Pseudomonas putida metN1 Methionine import ATP-binding protein MetN 1

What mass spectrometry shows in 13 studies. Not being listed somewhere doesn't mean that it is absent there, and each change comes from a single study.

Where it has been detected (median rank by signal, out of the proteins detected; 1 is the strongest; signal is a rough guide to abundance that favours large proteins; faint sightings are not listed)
- cultured cells — rank 1100 of 2100 (12 studies, middle half 870 to 1300)

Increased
- genome-reduced Pseudomonas putida KT2440 SEM1.4 cells grown on acetate minimal medium | acetate-evolved clone vs parental strain, both grown in 100 mM acetate | quantified only in Evolved clone (n=4)
- genome-reduced Pseudomonas putida KT2440 SEM1.4 cells grown on acetate minimal medium | gacA E197K and fabB L77P double mutant vs parental strain, both grown in 100 mM acetate | quantified only in Double mutant (n=4)

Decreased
- engineered Pseudomonas putida KT2440 strain 2162 cells | gacA deletion vs parent strain | 1.6-fold (n=4)
- Pseudomonas putida KT2440 wild-type strain cultures | acetate vs glucose as carbon source | 3.8-fold (n=3)
- Pseudomonas putida KT2440 engineered strain 2595 | 24 h vs 8 h in deepwell plates | 1.9-fold (n=3)
- Pseudomonas putida KT2440 engineered strain 2595 | 48 h vs 8 h in deepwell plates | 1.6-fold (n=3)
- Pseudomonas putida KT2440 cultures | CRISPRi of PP_0226, PP_0597, PP_4678 vs control strain | 3.4-fold (n=3)
- Pseudomonas putida KT2440 cells in early exponential growth | 30 mM NaF vs no NaF in PP_3125 deletion | 1.8-fold (n=3)